Zea mays Heat shock protein 90-2 (LOC103647533) [A0A1D6ES19]

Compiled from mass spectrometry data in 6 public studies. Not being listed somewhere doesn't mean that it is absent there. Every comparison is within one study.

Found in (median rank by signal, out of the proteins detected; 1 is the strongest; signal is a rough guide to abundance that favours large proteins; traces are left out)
root; #94 of 1600 (4 studies, 22 to 290)
embryo; #160 of 1700 (1 study)
leaf; #290 of 1400 (2 studies, 72 to 510)
callus; #650 of 1400 (1 study)

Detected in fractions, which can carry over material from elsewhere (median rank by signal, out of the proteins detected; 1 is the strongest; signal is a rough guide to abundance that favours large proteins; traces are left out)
root, soluble fraction; #210 of 1100 (1 study)

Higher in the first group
leaves of popcorn maize seedlings of the osmotic-sensitive inbred line 1877-3 | PEG osmotic stress vs control in sensitive line | 1.9× (n=3)

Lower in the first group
callus induced in culture from immature zygotic embryos of maize Tuxpeño VS-535 vs immature zygotic embryos of maize Tuxpeño VS-535 | callus induced from immature embryo (one month) vs immature embryo | 3.5× (n=3)
callus induced in culture from mature zygotic embryos of maize Tuxpeño VS-535 vs mature zygotic embryos of maize Tuxpeño VS-535 | callus induced from mature embryo (one month) vs mature embryo | 3.2× (n=3)